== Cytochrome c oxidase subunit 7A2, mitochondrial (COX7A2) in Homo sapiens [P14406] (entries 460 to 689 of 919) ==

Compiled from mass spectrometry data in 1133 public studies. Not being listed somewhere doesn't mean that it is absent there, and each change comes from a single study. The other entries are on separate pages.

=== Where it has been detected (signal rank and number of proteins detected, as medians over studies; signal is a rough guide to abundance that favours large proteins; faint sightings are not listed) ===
- meninges [no. 1400 of 3100 (1 study)]
- stem cell-derived cardiomyocyte aggregates [no. 1600 of 4000 (1 study)]
- SK-N-SH cells (Homo sapiens with West Nile virus) [no. 1400 of 3200 (1 study)]
- Ewing sarcoma xenograft tumors (Homo sapiens with Mus musculus) [no. 1900 of 5600 (1 study)]
- SK-OV-3 cells [no. 1700 of 4400 (4 studies, 670 to 2000)]
- CD34+ hematopoietic stem/progenitor cells [no. 2100 of 7000 (1 study)]
- glioma stem cells [no. 2300 of 8500 (2 studies, 930 to 3700)]
- Caco-2 cells (Homo sapiens with Severe acute respiratory syndrome coronavirus 2) [no. 1800 of 4900 (3 studies, 1200 to 3100)]
- RD cells [no. 2200 of 7700 (2 studies, 940 to 3500)]
- H4 neuroglioma cells [no. 1500 of 3500 (1 study)]
- placenta barrier model [no. 2100 of 7000 (1 study)]
- Caki-2 cells [no. 1500 of 3300 (1 study)]
- SKOV3-IP1 cells [no. 2000 of 6300 (1 study)]
- pancreatic cancer cells [no. 2100 of 7000 (2 studies, 1700 to 2600)]
- ERα-CALUX cells [no. 1800 of 4700 (1 study)]
- stem cell-derived cerebral organoids [no. 1900 of 5600 (1 study)]
- kidney tubulointerstitium [no. 2100 of 6800 (1 study)]
- N/TERT keratinocytes [no. 1800 of 4700 (1 study)]
- dermal fibroblasts [no. 2000 of 5800 (7 studies, 230 to 3800)]
- induced hepatocytes [no. 2000 of 5900 (1 study)]
- astrocytes (Homo sapiens with Human immunodeficiency virus 1 with Severe acute respiratory syndrome coronavirus 2) [no. 2000 of 5600 (1 study)]
- liver spheroids [no. 1600 of 3700 (2 studies, 800 to 2400)]
- RH36 cells [no. 1700 of 4300 (1 study)]
- epidermis [no. 1300 of 2600 (1 study)]
- HFF-1 cells (Homo sapiens with Monkeypox virus) [no. 1400 of 3000 (1 study)]
- T-ALL cells [no. 2300 of 7500 (1 study)]
- CFPAC-1 cells [no. 1200 of 2100 (1 study)]
- Hs 578T cells [no. 2000 of 5800 (1 study)]
- metastatic tumor [no. 1200 of 2100 (1 study)]
- pancreatic stroma [no. 2000 of 5300 (1 study)]
- HCA2 fibroblasts [no. 1200 of 2000 (1 study)]
- HPNE cells [no. 1900 of 4900 (1 study)]
- KCNR cells [no. 2500 of 8700 (1 study)]
- meningioma [no. 1200 of 2100 (1 study)]
- breast cell lines [no. 1300 of 2300 (1 study)]
- KG-1a cells [no. 2100 of 6000 (1 study)]
- hippocampal graft (Homo sapiens with Mus musculus) [no. 2400 of 7600 (1 study)]
- SK-N-SH cells [no. 1600 of 3300 (1 study)]
- A549-hACE2 cells [no. 2200 of 6700 (1 study)]
- JeKo-1 cells [no. 2000 of 5500 (1 study)]
- epidermal keratinocytes [no. 1600 of 3400 (2 studies, 1300 to 1800)]
- cortical neurons [no. 1300 of 2200 (1 study)]
- ECRF24 cells [no. 1600 of 3300 (1 study)]
- A549-ACE2 cells [no. 2100 of 6000 (2 studies)]
- lentoid bodies [no. 2500 of 8700 (1 study)]
- HK-2 cells (Homo sapiens with Severe acute respiratory syndrome coronavirus 2) [no. 1800 of 4300 (1 study)]
- A549-ACE2 cells (Homo sapiens with Severe acute respiratory syndrome coronavirus 2) [no. 2100 of 6000 (2 studies, 1900 to 2300)]
- A549 cells (Homo sapiens with Influenza A virus) [no. 2600 of 8600 (3 studies, 370 to 3400)]
- sonicate fluid [no. 1500 of 2700 (1 study)]
- WPMY-1 cells [no. 1500 of 3100 (1 study)]
- HSMM-C3 cells [no. 1800 of 4100 (1 study)]
- endothelial cells [no. 1400 of 2700 (2 studies, 230 to 2700)]
- premotor cortex [no. 1700 of 3700 (1 study)]
- pancreatic cancer cell lines [no. 1700 of 3500 (1 study)]
- fibroblasts (Homo sapiens with human cytomegalovirus) [no. 2300 of 6600 (1 study)]
- HEL92.1.7 cells [no. 2200 of 5800 (1 study)]
- Caki-1 cells [no. 1500 of 2800 (2 studies, 930 to 2100)]
- iPSC-derived myoblasts [no. 2200 of 5700 (1 study)]
- foreskin fibroblasts [no. 1600 of 3000 (3 studies, 1300 to 3900)]
- AC16 cells (Homo sapiens with Severe acute respiratory syndrome coronavirus 2) [no. 1900 of 4400 (1 study)]
- OCI-AML5 cells [no. 2200 of 5900 (1 study)]
- H9 embryonic stem cells [no. 2000 of 4600 (1 study)]
- osteosarcoma cells [no. 2400 of 7100 (1 study)]
- epithelium overlying fibroblastic foci [no. 1500 of 2500 (1 study)]
- SIG-M5 cells [no. 2200 of 5800 (1 study)]
- H1975 cells [no. 1600 of 3000 (1 study)]
- NCI-H1975 cells [no. 2600 of 7900 (1 study)]
- SK-MEL-147 cells [no. 2600 of 8000 (1 study)]
- oocytes [no. 1300 of 1900 (1 study)]
- monocytes [no. 1600 of 3000 (3 studies, 690 to 2000)]
- activated CD4+ T cells [no. 1700 of 3400 (1 study)]
- KG-1 cells [no. 2300 of 6000 (1 study)]
- ES-2 cells [no. 2000 of 4800 (1 study)]
- ARPE-19 cells [no. 2400 of 6600 (2 studies, 2100 to 2700)]
- A549 cells (Homo sapiens with Severe acute respiratory syndrome coronavirus 2) [no. 2000 of 4500 (3 studies, 1200 to 3300)]
- A549-hACE2 cells (Homo sapiens with Severe acute respiratory syndrome coronavirus 2) [no. 2400 of 6700 (1 study)]
- limbal epithelial stem cells [no. 1900 of 4100 (1 study)]
- HPDE cells [no. 1500 of 2500 (1 study)]
- type 2 skeletal muscle fibers [no. 1300 of 1900 (1 study)]
- A549-ACE2 cells (Homo sapiens with Severe acute respiratory syndrome-related coronavirus) [no. 2300 of 5700 (1 study)]
- ML-2 cells [no. 2300 of 5800 (1 study)]
- 2102Ep cells [no. 1700 of 3200 (1 study)]
- pericytes (Homo sapiens with Severe acute respiratory syndrome coronavirus 2) [no. 2500 of 6500 (1 study)]
- CCRF-CEM cells [no. 1900 of 3600 (1 study)]
- iPSC-derived podocytes [no. 1800 of 3400 (1 study)]
- iPS cells [no. 1900 of 3800 (4 studies, 880 to 2400)]
- ACHN cells [no. 1800 of 3400 (1 study)]
- monocytes (Homo sapiens with Zika virus) [no. 1700 of 2800 (1 study)]
- SET-2 cells [no. 2500 of 5900 (1 study)]
- MAST109 cells [no. 3000 of 8700 (1 study)]
- MO3.13 cells [no. 1600 of 2400 (2 studies, 1100 to 2000)]
- dermal microvascular endothelial cells [no. 2600 of 6700 (2 studies, 1500 to 3800)]
- Huh7 cells (Homo sapiens with MERS coronavirus) [no. 2700 of 6900 (1 study)]
- EGI-1 cells [no. 2500 of 5800 (1 study)]
- NIH:OVCAR-3 cells [no. 2300 of 4900 (1 study)]
- HepAD38 cells [no. 2100 of 4400 (1 study)]
- pancreatic β-like cell spheroids [no. 1600 of 2400 (1 study)]
- HBEC3-KT cells [no. 2200 of 4600 (1 study)]
- skeletal muscle myotubes [no. 2000 of 3600 (1 study)]
- microglia [no. 2800 of 7200 (1 study)]
- CD8+ T cell clones [no. 1800 of 2800 (1 study)]
- Tig120 fibroblasts [no. 2000 of 3500 (1 study)]
- A549 cells (Homo sapiens with Human adenovirus C serotype 5) [no. 2500 of 5600 (1 study)]
- Huh7 cells (Homo sapiens with Severe acute respiratory syndrome coronavirus 2) [no. 2600 of 5900 (2 studies, 1400 to 3800)]
- OVCAR-8 cells [no. 2700 of 6300 (2 studies, 2200 to 3200)]
- nasal epithelium ALI culture (Homo sapiens with Severe acute respiratory syndrome coronavirus 2) [no. 2200 of 4300 (1 study)]
- nasal epithelium ALI culture [no. 2200 of 4300 (1 study)]
- Calu-3 cells (Homo sapiens with Severe acute respiratory syndrome coronavirus 2) [no. 3000 of 7400 (3 studies, 520 to 3600)]
- macrophages [no. 2100 of 3600 (2 studies, 1800 to 2300)]
- SK-N-SH cells (Homo sapiens with Severe acute respiratory syndrome coronavirus 2) [no. 2400 of 4600 (1 study)]
- CaOV3 cells [no. 2500 of 5000 (1 study)]
- PLB-985 cells [no. 2700 of 5900 (1 study)]
- PL-21 cells [no. 2700 of 5700 (1 study)]
- SW480 and SW620 cells [no. 2100 of 3700 (1 study)]
- HaCaT cells (Homo sapiens with Human alphaherpesvirus 1) [no. 2900 of 6600 (1 study)]
- teratoma [no. 2100 of 3400 (1 study)]
- LM3 cells [no. 2600 of 5300 (1 study)]
- cancer-associated fibroblasts [no. 2800 of 6400 (1 study)]
- Mast97 cells [no. 3300 of 8700 (1 study)]
- pericytes (Homo sapiens with Human immunodeficiency virus 1 with Severe acute respiratory syndrome coronavirus 2) [no. 2900 of 6500 (1 study)]
- neural stem cell spheroids [no. 1800 of 2600 (1 study)]
- pancreatic islets [no. 2400 of 4700 (3 studies, 570 to 2500)]
- MDA-MB-468 cells [no. 2800 of 6200 (4 studies, 1100 to 5000)]
- MM6 cells [no. 2800 of 5900 (1 study)]
- SKM-1 cells [no. 2800 of 6000 (1 study)]
- RERF-LC-KJ cells [no. 2100 of 3300 (1 study)]
- SNU-423 cells [no. 2900 of 6600 (1 study)]
- cortical organoids [no. 2700 of 5500 (2 studies, 2500 to 2900)]
- H226 cells [no. 2000 of 3100 (1 study)]
- U-937 cells [no. 2900 of 6100 (4 studies, 1300 to 3800)]
- OCI-AML2 cells [no. 2700 of 5200 (2 studies, 1200 to 4100)]
- cancer cell lines [no. 3000 of 6600 (1 study)]
- internal thoracic artery endothelial cells [no. 2000 of 3000 (1 study)]
- iPSC-derived retinal pigment epithelium [no. 3200 of 7600 (1 study)]
- articular chondrocytes [no. 3200 of 7200 (1 study)]
- 1321N1 cells [no. 3900 of 11000 (1 study)]
- KMS-34 cells [no. 2600 of 4700 (1 study)]
- meibomian gland carcinoma cells [no. 2300 of 3800 (1 study)]
- iPSC-derived neural cells [no. 3500 of 8300 (1 study)]
- TIG-3 cells [no. 3100 of 6700 (1 study)]
- GP2d cells [no. 3000 of 6200 (1 study)]
- myoblasts (Homo sapiens with Zika virus) [no. 2200 of 3300 (1 study)]
- acute myeloid leukemia cells [no. 2500 of 4300 (1 study)]
- OKF6/TERT1 cells [no. 2500 of 4100 (1 study)]
- ABC-1 cells [no. 2200 of 3300 (1 study)]
- valve interstitial cells [no. 3400 of 7600 (1 study)]
- Ewing sarcoma cells [no. 3400 of 7300 (1 study)]
- Ishikawa cells [no. 3300 of 6800 (1 study)]
- MOLT-4 cells [no. 3000 of 5600 (2 studies, 2600 to 3300)]
- A673 cells [no. 3100 of 5900 (2 studies, 2800 to 3400)]
- pancreatic stellate cells [no. 2600 of 4200 (1 study)]
- iPSC-derived cardioids [no. 2800 of 4600 (1 study)]
- oral squamous cell carcinoma [no. 2800 of 4600 (1 study)]
- pericytes [no. 3400 of 6500 (1 study)]
- NALM-6 cells [no. 3800 of 8100 (1 study)]
- iPSC-derived endothelial cells [no. 3500 of 6700 (1 study)]
- RS4;11 cells [no. 3300 of 5800 (1 study)]
- mesenchymal stem cells [no. 3500 of 6300 (3 studies, 1200 to 3700)]
- 293T cells [no. 3900 of 7600 (1 study)]
- ovarian carcinoma [no. 3000 of 4400 (1 study)]
- UT-7 cells [no. 3500 of 5900 (1 study)]
- low-grade serous ovarian carcinoma cell lines [no. 3400 of 5500 (1 study)]
- Mono-Mac-6 cells [no. 3600 of 6000 (1 study)]
- embryoid bodies [no. 3900 of 7200 (1 study)]
- melanoma [no. 4000 of 7300 (3 studies, 1200 to 4700)]
- 293T cells (Homo sapiens with Severe acute respiratory syndrome coronavirus 2) [no. 4100 of 7600 (1 study)]
- choroid plexus organoids [no. 3700 of 6300 (1 study)]
- Huh7 cells (Homo sapiens with SARS coronavirus) [no. 3800 of 6500 (1 study)]
- A-498 cells [no. 3500 of 5300 (2 studies, 2200 to 4700)]
- 1BR3-hTERT cells [no. 4100 of 7400 (1 study)]
- lymphoma cell lines [no. 4600 of 9100 (1 study)]
- MDA-MB-231-LM2 cells [no. 3800 of 5600 (1 study)]
- HFFF-TERT fibroblasts (Homo sapiens with Vaccinia virus) [no. 4200 of 6900 (2 studies, 2900 to 5500)]
- HFFF-TERT fibroblasts [no. 4200 of 6900 (2 studies, 2900 to 5500)]
- NCI-H1568 cells [no. 4400 of 7200 (1 study)]
- GSC456 glioblastoma stem cells [no. 4400 of 7000 (1 study)]
- RC-K8 cells [no. 4700 of 7800 (1 study)]
- HFFF-TERT fibroblasts (Homo sapiens with Human betaherpesvirus 5) [no. 4300 of 6200 (1 study)]
- VL-17A cells [no. 4200 of 6100 (1 study)]
- KBM-7 cells [no. 4700 of 7500 (1 study)]
- TEX cells [no. 4600 of 6800 (1 study)]
- kidney tubular epithelial cells [no. 5600 of 9200 (1 study)]
- mammary xenograft tumor (Homo sapiens with Mus musculus) [no. 5300 of 8100 (1 study)]
- iPSC-derived neuronal cells [no. 5300 of 7600 (1 study)]
- SNU-C5 cells (Homo sapiens with Escherichia coli) [no. 6300 of 9100 (1 study)]

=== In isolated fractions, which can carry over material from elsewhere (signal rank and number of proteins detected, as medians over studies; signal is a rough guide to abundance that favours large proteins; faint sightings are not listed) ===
- SK-N-AS cells, plasma membrane [no. 18 of 4400 (1 study)]
- Jurkat cells, SMA-resistant membranes [no. 18 of 1500 (1 study)]
- SK-N-BE(2)-C cells, plasma membrane [no. 35 of 4900 (1 study)]
- brain white matter, myelin [no. 47 of 4600 (1 study)]
- K562 cells, mitochondria insoluble fraction [no. 38 of 2700 (1 study)]
- induced pluripotent stem cells, mitochondria-enriched membranes [no. 49 of 3300 (1 study)]
- neuroblastoma xenograft, plasma membrane [no. 61 of 4300 (1 study)]
- HEK293T cells, mitochondria [no. 50 of 2800 (3 studies, 45 to 68)]
- NB-EBC1 cells, plasma membrane [no. 73 of 5000 (1 study)]
- HL-60 cells, SMA-resistant membranes [no. 39 of 1400 (1 study)]
- NALM-6 cells, SMA-resistant membranes [no. 26 of 580 (1 study)]
- U2OS cells, mitochondrial membranes [no. 68 of 3600 (1 study)]
- Kelly cells, plasma membrane [no. 78 of 3400 (1 study)]
- KG-1a cells, SMA-resistant membranes [no. 70 of 2700 (1 study)]
- substantia nigra, neuromelanin granules [no. 61 of 1800 (1 study)]
- HAP1 cells, mitochondria [no. 80 of 2700 (1 study)]
- K562 cells, SMA-resistant membranes [no. 45 of 710 (1 study)]
- HCT116 cells, mitochondria [no. 94 of 2700 (1 study)]
- U2OS cells, mitochondria-enriched membranes [no. 120 of 3900 (1 study)]
- IMR-90 cells, insoluble fraction [no. 170 of 7300 (1 study)]
- K562 cells, mitochondria soluble fraction [no. 130 of 2200 (1 study)]
- IMR-5 cells, plasma membrane [no. 180 of 4500 (1 study)]
- A549 cells, nucleus [no. 110 of 1500 (1 study)]
- P493-6 cells, membranes [no. 150 of 2700 (1 study)]
- brain, extracellular matrix [no. 110 of 1200 (1 study)]
- umbilical vein endothelial cells, mitochondria [no. 170 of 2900 (1 study)]
- SH-SY5Y cells, plasma membrane [no. 240 of 4600 (1 study)]
- 16HBE14o- cells, microvesicles [no. 230 of 3800 (1 study)]
- NCCIT cells, membranes [no. 220 of 3400 (1 study)]
- U2OS cells, nucleus [no. 150 of 1600 (1 study)]
- kidney tubulointerstitium, cellular fraction [no. 170 of 2000 (1 study)]
- K562 cells, mitochondria [no. 220 of 3100 (1 study)]
- retina, RIPA buffer extract [no. 270 of 4600 (1 study)]
- activated naive B cells, membranes [no. 73 of 290 (1 study)]
- NBL-S cells, plasma membrane [no. 310 of 4800 (1 study)]
- NLF cells, plasma membrane [no. 300 of 4300 (1 study)]
- DOK cells, migrasomes [no. 230 of 2300 (1 study)]
- HEK293 cells, exported nanoparticle-condensate complexes [no. 240 of 2500 (1 study)]
- NGP cells, plasma membrane [no. 370 of 5500 (1 study)]
- fibroblasts, mitochondria-enriched membranes [no. 280 of 3100 (1 study)]
- pancreatic cancer cell lines, nucleus [no. 280 of 2800 (1 study)]
- glomerulus, cellular fraction [no. 280 of 2300 (1 study)]
- HEK293 cells, mitochondria [no. 320 of 2800 (6 studies, 89 to 670)]
- lung, soluble fraction [no. 290 of 2300 (1 study)]
- IMR-90 cells, soluble fraction [no. 520 of 7100 (1 study)]